# dnaK Chaperone protein DnaK, Mycobacterium tuberculosis

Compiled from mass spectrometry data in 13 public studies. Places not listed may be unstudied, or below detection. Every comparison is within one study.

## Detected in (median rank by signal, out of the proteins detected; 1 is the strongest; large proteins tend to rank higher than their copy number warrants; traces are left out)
• cultured cells: #6 of 2000 (11 studies, middle half 6 to 8)

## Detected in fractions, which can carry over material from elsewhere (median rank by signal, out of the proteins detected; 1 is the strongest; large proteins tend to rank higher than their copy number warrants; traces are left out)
• cultured cells, culture medium: #12 of 760 (2 studies, 9 to 16)
• cultured cells, inner membrane domain: #77 of 570 (1 study)

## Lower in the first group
• culture filtrate of Mycobacterium tuberculosis clinical isolate S169 cultures; acid stress pH 4.5 vs pH 6.5: 7x (n=3)